Os03g0729200 protein (Os03g0729200) in Oryza sativa

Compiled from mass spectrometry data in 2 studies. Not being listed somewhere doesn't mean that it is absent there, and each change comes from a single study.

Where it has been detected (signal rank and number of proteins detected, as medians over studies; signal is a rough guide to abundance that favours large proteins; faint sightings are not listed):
leaf [rank 2800 of 7700 (2 studies, 2700 to 3000)]
seed [rank 3800 of 6000 (1 study)]

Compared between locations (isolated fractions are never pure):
Oryza sativa; seed vs leaf: 1.9× lower (n=3)